# PS 20:5_22:6

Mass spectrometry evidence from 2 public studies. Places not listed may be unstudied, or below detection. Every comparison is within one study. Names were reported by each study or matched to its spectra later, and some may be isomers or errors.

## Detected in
- kidney (Mus musculus); 1 study
- skeletal muscle (Mus musculus); 1 study

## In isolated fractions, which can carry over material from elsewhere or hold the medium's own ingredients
- skeletal muscle, mitochondria (Mus musculus); 1 study

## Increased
- Fads2 knockout vs wild type, in kidney of 8-10 week old male C57BL/6J mice: 2x (n=3)